Title: CCR4-NOT transcription complex subunit 8 (CNOT8), Chlorocebus sabaeus

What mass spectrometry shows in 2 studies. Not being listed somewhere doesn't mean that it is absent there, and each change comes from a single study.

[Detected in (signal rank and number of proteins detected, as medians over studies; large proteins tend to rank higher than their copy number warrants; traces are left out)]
* Vero E6 cells  rank 3500 of 6100 (1 study)
* Vero E6 cells (Chlorocebus sabaeus with Severe acute respiratory syndrome coronavirus 2)  rank 3800 of 6100 (1 study)
* COS-7 cells  rank 4600 of 7900 (1 study)